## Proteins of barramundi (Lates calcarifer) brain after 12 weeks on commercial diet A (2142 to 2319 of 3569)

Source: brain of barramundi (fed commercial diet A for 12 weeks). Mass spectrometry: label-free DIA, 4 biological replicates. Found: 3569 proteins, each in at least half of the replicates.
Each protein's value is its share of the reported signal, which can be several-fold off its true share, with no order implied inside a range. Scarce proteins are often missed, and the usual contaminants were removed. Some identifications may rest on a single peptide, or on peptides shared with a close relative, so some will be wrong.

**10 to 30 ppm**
A0A4W6BPL4 (G domain-containing protein)
A0A4W6BR29 (1-phosphatidylinositol 4-kinase (EC 2.7.1.67))
A0A4W6BTM3 (Leucine rich repeat containing 40)
A0A4W6C705 (Uncharacterized protein)
A0A4W6C987 (Potassium voltage-gated channel, Shaw-related subfamily, member 3a)
A0A4W6C9G0 (Cadherin domain-containing protein)
A0A4W6CCP0 (Pyrroline-5-carboxylate reductase (EC 1.5.1.2))
A0A4W6CDH3 (trypsin (EC 3.4.21.4))
A0A4W6CV94 (Purkinje cell protein 4)
A0A4W6DH85 (Dematin actin binding protein)
A0A4W6DV11 (Complement component c3a, duplicate 5)
A0A4W6DWK1 (Protein disulfide-isomerase (EC 5.3.4.1))
A0A4W6E4S5 (Complement component 7b)
A0A4W6ECH8 (RRM domain-containing protein)
A0A4W6ECJ5 (Cadherin domain-containing protein)
A0A4W6ECJ7 (Zonadhesin, like)
A0A4W6EK53 (C1q domain-containing protein)
A0A4W6EPK7 (non-specific serine/threonine protein kinase (EC 2.7.11.1))
A0A4W6EST4 (Zgc:85777)
A0A4W6FC62 (Extended synaptotagmin-like protein 1b)
A0A4W6FHY5 (CCHC-type zinc finger, nucleic acid binding protein b)
A0A4W6FSF6 (Uncharacterized protein)
A0A4W6FSI9 (LIM zinc-binding domain-containing protein)
A0A4W6FXP4 (hexokinase (EC 2.7.1.1))
A0A4W6FZF2 (Cadherin domain-containing protein)
A0A4W6G4U0 (Caldesmon 1b)
A0A4W6G4W9 (Potassium voltage-gated channel, Shaw-related subfamily, member 3b)
A0A4W6G8H0 (Dynactin subunit 6)
AADAC (Arylacetamide deacetylase) [A0A4W6C2P7]
ACSF2 (Medium-chain acyl-CoA ligase ACSF2, mitochondrial (EC 6.2.1.2)) [A0A4W6E271]
ACSL4 (long-chain-fatty-acid--CoA ligase (EC 6.2.1.3)) [A0A4W6C8M6]
ACTN1 (Actinin, alpha 1) [A0A4W6FGS5]
AIFM2 (Ferroptosis suppressor protein 1 (Apoptosis-inducing factor homologous mitochondrion-associated inducer of death) (p53-responsive gene 3 protein)) [A0A4W6CEY3]
ap3s2 (Adaptor related protein complex 3 subunit sigma 2) [A0A4W6G2D6]
ARL1 (ADP-ribosylation factor-like 1) [A0A4W6DWE8]
ASTN1 (Astrotactin 1 (Astrotactin-1 isoform X1)) [A0A4W6C020]
ATG4B (Cysteine protease (EC 3.4.22.-)) [A0A4W6DBY5]
ATP8A2 (Phospholipid-transporting ATPase (EC 7.6.2.1)) [A0A4W6DLU3]
BCKDHB (Branched chain keto acid dehydrogenase E1 subunit beta) [A0A4W6E5Y9]
BRSK2 (BR serine/threonine kinase 2) [A0A4W6CRB1]
CAMKK1 (Calcium/calmodulin-dependent protein kinase kinase 1 isoform X3 (Calcium/calmodulin-dependent protein kinase kinase 1, alpha a)) [A0A4W6EG01]
CAMSAP2 (Calmodulin regulated spectrin-associated protein family, member 2a) [A0A4W6D709]
CDC42BPB (non-specific serine/threonine protein kinase (EC 2.7.11.1)) [A0A4W6EH11]
CIAO1 (Probable cytosolic iron-sulfur protein assembly protein CIAO1 (WD repeat-containing protein 39)) [A0A4W6G0S3]
COQ6 (Ubiquinone biosynthesis monooxygenase COQ6, mitochondrial (EC 1.14.13.-) (Coenzyme Q10 monooxygenase 6)) [A0A4W6F1V8]
CPOX (coproporphyrinogen oxidase (EC 1.3.3.3)) [A0A4W6FHB2]
CSK (Tyrosine-protein kinase (EC 2.7.10.2)) [A0A4W6G579]
ctsf (Cathepsin F) [A0A4W6FTY6]
DCTN3 (Dynactin 3 (p22) (Dynactin subunit 3)) [A0A4W6C651]
DENND11 (DENN domain-containing protein 11 (Protein LCHN)) [A0A4W6DXY3]
DMGDH (Dimethylglycine dehydrogenase) [A0A4W6CZE0]
DYNC1I2 (Dynein cytoplasmic 1 intermediate chain 2) [A0A4W6FU01]
ECHDC1 (Ethylmalonyl-CoA decarboxylase 1) [A0A4W6EDG2]
EFTUD2 (116 kDa U5 small nuclear ribonucleoprotein component (U5 snRNP-specific protein, 116 kDa)) [A0A4W6FJL3]
EHD4 (EH domain-containing protein 4 (EH-domain containing 4)) [A0A4W6DJ27]
EIF2A (Eukaryotic translation initiation factor 2A (eIF-2A)) [A0A4W6BQM0]
EIF2S3 (protein-synthesizing GTPase (EC 3.6.5.3)) [A0A4W6G050]
ELOC (Elongin-C) [A0A4W6E0Y9]
EPHA4 (receptor protein-tyrosine kinase (EC 2.7.10.1)) [A0A4W6C438]
F3 (Tissue factor (Coagulation factor III)) [A0A4W6ES98]
F7 (Coagulation factor VIIi) [A0A4W6FSS4]
f8a (40-kDa huntingtin-associated protein (Coagulation factor VIII associated)) [A0A4W6FWG2]
FARP1 (FERM, ARHGEF and pleckstrin domain-containing protein 1 (FERM, RhoGEF and pleckstrin domain-containing protein 1)) [A0A4W6DK43]
FAT3 (FAT atypical cadherin 3a) [A0A4W6CNF7]
FHL1 (Four and a half LIM domains 1a) [A0A4W6E9J7]
G3BP2 (G3BP stress granule assembly factor 2a) [A0A4W6BSF7]
GABBR2 (Gamma-aminobutyric acid (GABA) B receptor, 2) [A0A4W6CUM0]
GABRA6 (Gamma-aminobutyric acid receptor subunit alpha-6 (Gamma-aminobutyric acid type A receptor subunit alpha6)) [A0A4W6EMW6]
GABRD (Gamma-aminobutyric acid type A receptor subunit delta) [A0A4W6G7J4]
GAN (Gigaxonin) [A0A4W6EZH8]
GANAB (Glucosidase II alpha subunit) [A0A4W6F4D7]
GLCCI1 (Glucocorticoid induced 1a) [A0A4W6E431]
GLRX5 (Glutaredoxin 5 homolog (S. cerevisiae) (Glutaredoxin-related protein 5, mitochondrial)) [A0A4W6CBM7]
GNG3 (Guanine nucleotide-binding protein subunit gamma) [A0A4W6F383]
GOLGA7 (Golgin subfamily A member 7) [A0A4W6G550]
gpd1l (Glycerol-3-phosphate dehydrogenase) [A0A4W6CD86]
GRIK2 (Glutamate receptor) [A0A4W6FPQ2]
GRIN2D (protein kinase C (EC 2.7.11.13)) [A0A4W6D6P2]
HDHD5 (Haloacid dehalogenase like hydrolase domain containing 5 (Haloacid dehalogenase-like hydrolase domain-containing 5 isoform X1)) [A0A4W6EMT3]
HEPH (ferroxidase (EC 1.16.3.1)) [A0A4W6DBS0]
HGS (Hepatocyte growth factor-regulated tyrosine kinase substrate) [A0A4W6FZ36]
HMGCL (hydroxymethylglutaryl-CoA lyase (EC 4.1.3.4)) [A0A4W6DRA4]
igsf8 (Immunoglobulin superfamily, member 8) [A0A4W6EC22]
ITPK1 (Inositol-tetrakisphosphate 1-kinase (EC 2.7.1.134) (EC 2.7.1.159) (Inositol 1,3,4-trisphosphate 5/6-kinase)) [A0A4W6FCU5]
ITSN1 (Intersectin 1) [A0A4W6BLU1]
JUP (Junction plakoglobin a) [A0A4W6C4D0]
KDSR (3-dehydrosphinganine reductase (EC 1.1.1.102)) [A0A4W6DCU8]
KIAA0513 (KIAA0513) [A0A4W6EZX1]
KYAT3 (Kynurenine--oxoglutarate transaminase 3) [A0A4W6D082]
LARP6 (La ribonucleoprotein 6, translational regulator a (La-related protein 6a)) [A0A4W6G6F6]
lin7c (Protein lin-7 homolog) [A0A4W6ERD5]
LOC108873264 (Properdin) [A0A4W6C4Q1]
LOC108874902 (Eukaryotic translation initiation factor 5A (eIF-5A)) [A0A4W6CTK0]
LOC108877748 (Uncharacterized protein LOC108877748 isoform X1) [A0A4W6BSQ0]
LOC108881040 (Ras-related protein Rab-37) [A0A4W6BPJ4]
LOC108882264 (Wiskott-Aldrich syndrome protein family member (WASP family protein member)) [A0A4W6DH43]
LOC108887290 (Protein shisa-7 (Shisa family member 7a)) [A0A4W6D3Y2]
LOC108890252 (Complement C1q-like protein 2) [A0A4W6BIG2]
LOC108902551 (Calcipressin-1 isoform X2) [A0A4W6D0K5]
LOC108903054 (Thioredoxin) [A0A4W6BS07]
MICAL3 (F-actin monooxygenase (EC 1.14.13.225)) [A0A4W6E1Z6]
MLEC (Malectin) [A0A4W6F525]
MON2 (Protein MON2 homolog) [A0A4W6CSC4]
MPP1 (55 kDa erythrocyte membrane protein (Membrane protein, palmitoylated 1)) [A0A4W6F597]
MTX2 (Metaxin-2) [A0A4W6BNP2]
NDUFA6 (NADH dehydrogenase [ubiquinone] 1 alpha subcomplex subunit 6) [A0A4W6DLM3]
ndufc2 (NADH dehydrogenase [ubiquinone] 1 subunit C2) [A0A4W6C4A0]
ndufv3 (NADH:ubiquinone oxidoreductase subunit V3) [A0A4W6E1T0]
nfu1 (NFU1 iron-sulfur cluster scaffold homolog, mitochondrial) [A0A4W6G638]
NRBP1 (Nuclear receptor binding protein 1 (Nuclear receptor-binding protein)) [A0A4W6F1U5]
NRXN1 (Neurexin 1b) [A0A4W6E4N6]
nt5c2b (5'-nucleotidase, cytosolic IIb) [A0A4W6C2A2]
NT5DC3 (5'-nucleotidase domain containing 3 (5'-nucleotidase domain-containing protein 3)) [A0A4W6F2A8]
OGA (O-GlcNAcase) [A0A4W6CD64]
PAFAH1B3 (Platelet-activating factor acetylhydrolase IB subunit alpha1 (EC 3.1.1.47) (PAF acetylhydrolase 29 kDa subunit) (PAF-AH subunit gamma)) [A0A4W6BIK6]
PALS2 (MAGUK p55 subfamily member 6a isoform X1 (Protein associated with LIN7 2, MAGUK p55 family member a)) [A0A4W6DJL3]
PAM16 (Mitochondrial import inner membrane translocase subunit tim16 isoform X1) [A0A4W6BNP8]
pecr (Peroxisomal trans-2-enoyl-CoA reductase (EC 1.3.1.38)) [A0A4W6CDK6]
PFAS (phosphoribosylformylglycinamidine synthase (EC 6.3.5.3) (Formylglycinamide ribonucleotide amidotransferase) (Formylglycinamide ribotide amidotransferase)) [A0A4W6D2F1]
PLAA (Phospholipase A-2-activating protein (Phospholipase A2-activating protein)) [A0A4W6EF51]
PLCH2 (Phosphoinositide phospholipase C (EC 3.1.4.11)) [A0A4W6CXM3]
PLPPR1 (Phospholipid phosphatase-related protein type 1 (Inactive 2-lysophosphatidate phosphatase PLPPR1) (Lipid phosphate phosphatase-related protein type 1)) [A0A4W6G9A9]
PLXNA2 (Plexin A2) [A0A4W6FLP3]
PLXNB1 (Plexin B1) [A0A4W6EFL8]
pnp6 (Purine nucleoside phosphorylase (EC 2.4.2.1) (Inosine-guanosine phosphorylase)) [A0A4W6DTZ0]
PPIF (Peptidyl-prolyl cis-trans isomerase (PPIase) (EC 5.2.1.8)) [A0A4W6ET34]
PPM1L (Protein phosphatase, Mg2+/Mn2+ dependent 1L) [A0A4W6BNK9]
PPME1 (Protein phosphatase methylesterase 1 (PME-1) (EC 3.1.1.-)) [A0A4W6FJC1]
PPP1R11 (E3 ubiquitin-protein ligase PPP1R11 (Protein phosphatase 1 regulatory subunit 11)) [A0A4W6DAW2]
PPP5C (Serine/threonine-protein phosphatase (EC 3.1.3.16)) [A0A4W6CV79]
PRKAA2 (Acetyl-CoA carboxylase kinase (EC 2.7.11.1) (EC 2.7.11.31) (Hydroxymethylglutaryl-CoA reductase kinase)) [A0A4W6CUD2]
prodh2 (Proline dehydrogenase (EC 1.5.5.2)) [A0A4W6G6L6]
PRPSAP2 (Phosphoribosyl pyrophosphate synthase-associated protein 2) [A0A4W6E3D1]
PSMB4 (Proteasome subunit beta) [A0A4W6F7T0]
PSMD5 (26S proteasome non-ATPase regulatory subunit 5) [A0A4W6BYZ7]
PTPN23 (Protein tyrosine phosphatase, non-receptor type 23, a) [A0A4W6CAI8]
PTPRN (Protein tyrosine phosphatase receptor type Na) [A0A4W6F0L4]
PUDP (Pseudouridine-5'-phosphatase) [A0A4W6EE37]
RAB31 (RAB31, member RAS oncogene family (Ras-related protein Rab-31)) [A0A4W6FQC8]
RAB37 (RAB37, member RAS oncogene family) [A0A4W6EV75]
RAB3GAP2 (RAB3 GTPase activating protein subunit 2 (non-catalytic)) [A0A4W6C883]
RBM8A (RNA binding motif protein 8A) [A0A4W6BSW2]
retreg2 (Reticulophagy regulator 2 (Reticulophagy regulator family member 2)) [A0A4W6G549]
scg2b (Secretogranin II b (Secretogranin-2b)) [A0A4W6E339]
SCG3 (Secretogranin-3 (Secretogranin III)) [A0A4W6CE70]
SCRN3 (Secernin 3 (Secernin-3 isoform X1)) [A0A4W6EAA0]
SEC63 (SEC63 homolog, protein translocation regulator) [A0A4W6EAI5]
SERGEF (Tetraspanin) [A0A4W6DAX3]
serpina10b (Serpin peptidase inhibitor, clade A (alpha-1 antiproteinase, antitrypsin), member 10b) [A0A4W6F8R0]
SF3B3 (Splicing factor 3b, subunit 3) [A0A4W6DGH4]
SH3BP4 (SH3 domain-binding protein 4) [A0A4W6BZQ8]
si:cabz01090165.1 (Leucine-rich repeat and fibronectin type-III domain-containing protein 3 (Synaptic adhesion-like molecule 4)) [A0A4W6D409]
SIGMAR1 (Sigma non-opioid intracellular receptor 1 (Sigma 1-type opioid receptor)) [A0A4W6C379]
SIPA1L1 (Signal-induced proliferation-associated 1 like 1) [A0A4W6C2C8]
SLC7A14 (Solute carrier family 7 member 14a) [A0A4W6CU05]
SLK (non-specific serine/threonine protein kinase (EC 2.7.11.1)) [A0A4W6CVK9]
SMAP1 (Small ArfGAP 1) [A0A4W6CBT0]
SMC3 (Structural maintenance of chromosomes protein) [A0A4W6DED2]
SMPDL3A (Clavesin-2 (Retinaldehyde-binding protein 1-like 2)) [A0A4W6F585]
SNRNP200 (Activating signal cointegrator 1 complex subunit 3 (U5 small nuclear ribonucleoprotein 200 kDa helicase)) [A0A4W6G062]
SNX5 (Sorting nexin) [A0A4W6C0P9]
SPRYD4 (SPRY domain containing 4 (SPRY domain-containing protein 4)) [A0A4W6F0G8]
STAT3 (Signal transducer and activator of transcription) [A0A4W6CS37]
STK39 (non-specific serine/threonine protein kinase (EC 2.7.11.1)) [A0A4W6FIP2]
THSD7A (Thrombospondin type 1 domain containing 7A) [A0A4W6CR64]
TOMM22 (Mitochondrial import receptor subunit TOM22 homolog (Translocase of outer membrane 22 kDa subunit homolog)) [A0A4W6BJY4]
TRIM3 (RING-type E3 ubiquitin transferase (EC 2.3.2.27)) [A0A4W6E2L0]
trim65 (Tripartite motif containing 65 (Tripartite motif-containing protein 65)) [A0A4W6FD19]
UBASH3B (Ubiquitin associated and SH3 domain containing Bb) [A0A4W6CN56]
ube2m (NEDD8-conjugating enzyme Ubc12) [A0A4W6FBE1]
UROD (Uroporphyrinogen decarboxylase (EC 4.1.1.37)) [A0A4W6CW63]
VPS11 (Vacuolar protein sorting-associated protein 11 homolog) [A0A4W6DBV9]
VPS4B (Vacuolar protein sorting 4 homolog B) [A0A4W6DDR8]
WASF1 (Wiskott-Aldrich syndrome protein family member (WASP family protein member)) [A0A4W6DDJ7]
zgc:101810 (Actin-related protein 2 (Zgc:101810)) [A0A4W6DT94]
zgc:110329 (Tetraspanin-15 (Zgc:110329)) [A0A4W6G896]
zgc:112332 (Retinol dehydrogenase 12 isoform X1 (Si:dkey-94e7.2)) [A0A4W6FRK1]
zyx (Zyxin) [A0A4W6DCT4]